Title: Plasmodium falciparum PF3D7_0911200 Uncharacterized protein

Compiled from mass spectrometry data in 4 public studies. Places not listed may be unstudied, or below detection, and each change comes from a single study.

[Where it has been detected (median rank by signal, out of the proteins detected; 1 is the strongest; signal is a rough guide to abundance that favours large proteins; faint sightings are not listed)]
* gametocytes [rank 1700 of 4300 (1 study)]
* asexual blood stage (Plasmodium falciparum with Homo sapiens) [rank 2800 of 5900 (1 study)]
* cultured cells [rank 2800 of 4100 (1 study)]

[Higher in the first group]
* GID2 knockout vs wild type — Plasmodium falciparum parasites in cultured human red blood cells, whole cell lysate — 1.8x (n=5)
* GD1 knockout vs wild type, day 5 — Plasmodium falciparum gametocytes in cultured human red blood cells — 1.7x (n=5)

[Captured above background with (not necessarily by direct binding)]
* PF3D7_0306100-GFP pull-down vs control beads — GFP-trap pull-downs from nuclear extract of mixed-stage asexual Plasmodium falciparum 3D7 parasites — 2.4x (n=4)
* SPM3-BirA*-GFP pull-down vs parental control pull-down — streptavidin pull-downs from Plasmodium falciparum 3D7-iGP stage III gametocytes grown in human erythrocytes — 2.5x (n=3)